GLN1-1 (Glutamine synthetase cytosolic isozyme 1-1), Arabidopsis thaliana

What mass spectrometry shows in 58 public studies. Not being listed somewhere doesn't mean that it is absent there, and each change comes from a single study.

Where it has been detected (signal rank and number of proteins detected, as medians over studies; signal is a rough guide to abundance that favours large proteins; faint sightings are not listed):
* cell suspension culture: rank 350 of 4800 (1 study)
* root: rank 480 of 4800 (7 studies, 69 to 1700)
* leaf trichomes: rank 280 of 940 (1 study)
* cultured cells: rank 720 of 4700 (2 studies, 310 to 1100)
* seedling: rank 730 of 4200 (16 studies, middle half 560 to 1100)
* leaf: rank 700 of 2600 (12 studies, middle half 440 to 800)
* seedling (Arabidopsis thaliana with Actinacidiphila cocklensis): rank 680 of 2400 (1 study)
* seedling (Arabidopsis thaliana with Actinacidiphila bryophytorum): rank 680 of 2400 (1 study)
* mature pollen: rank 860 of 3700 (1 study)
* whole plant: rank 1100 of 4600 (5 studies, 720 to 2700)
* embryo: rank 840 of 1900 (1 study)
* rosette: rank 1300 of 3800 (3 studies, 960 to 1600)
* shoot: rank 1500 of 4400 (5 studies, 520 to 2300)
* seed: rank 2200 of 7800 (1 study)

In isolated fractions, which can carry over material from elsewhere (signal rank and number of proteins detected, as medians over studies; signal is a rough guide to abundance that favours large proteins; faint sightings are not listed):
* cell suspension culture, soluble fraction: rank 180 of 6000 (1 study)
* hypocotyl, cytosol: rank 170 of 2900 (1 study)
* hypocotyl, membranes: rank 210 of 910 (1 study)
* leaf, ammonium sulfate fraction: rank 320 of 1300 (1 study)
* root, plasma membrane: rank 1200 of 4800 (1 study)

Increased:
* leaves of mature rosette of Arabidopsis thaliana | ciaf1-1 mutant vs wild type Col-0 | 1.6× (n=2)
* rosette leaves of hydroponically grown Arabidopsis thaliana Col-0 plants | iron deficiency vs control | 2.6× (n=4)
* rosette leaves of hydroponically grown Arabidopsis thaliana Col-0 plants | simultaneous copper and iron deficiency vs control | 2.4× (n=4)
* leaves of Arabidopsis thaliana plants | hypk-1 mutant vs wild type | 1.5× (n=3)
* leaves of Arabidopsis thaliana | amiNAA10 knockdown vs wild type | 2.9× (n=3)
* leaves of 28-day-old Arabidopsis thaliana plants | pNHP1 line vs wild type | 3.3× (n=3)
* leaves of 28-day-old Arabidopsis thaliana plants | pNHP2 line vs wild type | 3.5× (n=3)
* seeds of Arabidopsis thaliana Col-0 | 26 h vs 6 h after imbibition | 4× (n=3)
* seeds of Arabidopsis thaliana Col-0 | 48 h vs 26 h after imbibition | 7× (n=3)
* seedlings of Arabidopsis thaliana Col-0 | 150 mM NaCl for 2 days vs untreated, in Col-0 | 1.5× (n=3)
* Arabidopsis thaliana Col-0 plants | nitrogen starvation vs control with nitrogen | 9.8× (n=4)
* Arabidopsis thaliana plants | nitrogen starvation vs control with nitrogen, in atg5 knockout | 4.8× (n=4)
* Arabidopsis thaliana plants | nitrogen starvation vs control with nitrogen, in atg7 knockout | 12× (n=4)
* Arabidopsis thaliana plants | nitrogen starvation vs control with nitrogen, in atg8 nine-gene mutant | 11× (n=4)

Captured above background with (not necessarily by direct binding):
* anti-HA immunoprecipitates from Arabidopsis thaliana seedlings | 3HA-FBW2 pull-down in ago1-27 mutant vs Col-0 control | quantified only in FBW2 in ago1-27 (n=4)